**Toxoplasma gondii TGGT1_305520 – Small ribosomal subunit protein uS5**

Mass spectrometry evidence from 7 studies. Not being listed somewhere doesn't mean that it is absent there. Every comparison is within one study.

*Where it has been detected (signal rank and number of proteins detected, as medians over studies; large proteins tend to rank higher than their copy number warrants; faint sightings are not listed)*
• tachyzoites; rank 100 of 4400 (3 studies, 73 to 170)
• cultured cells; rank 150 of 2600 (1 study)

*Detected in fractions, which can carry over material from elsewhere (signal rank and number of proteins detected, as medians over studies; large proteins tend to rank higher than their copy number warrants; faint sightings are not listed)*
• tachyzoites, cytoskeleton; rank 49 of 980 (1 study)
• tachyzoites, secreted proteins; rank 180 of 610 (1 study)

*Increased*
• Toxoplasma gondii infection vs uninfected, in cultured human cells: 1.9-fold (n=6)